# B4DJI1, L-lactate dehydrogenase, Homo sapiens

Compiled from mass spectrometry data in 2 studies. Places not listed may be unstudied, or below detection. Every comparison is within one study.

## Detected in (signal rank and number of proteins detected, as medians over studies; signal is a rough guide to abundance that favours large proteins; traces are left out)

• KCNR cells	#90 of 8700 (1 study)
• MAST109 cells	#97 of 8700 (1 study)
• SEM cells	#94 of 8100 (1 study)
• Mast97 cells	#110 of 8700 (1 study)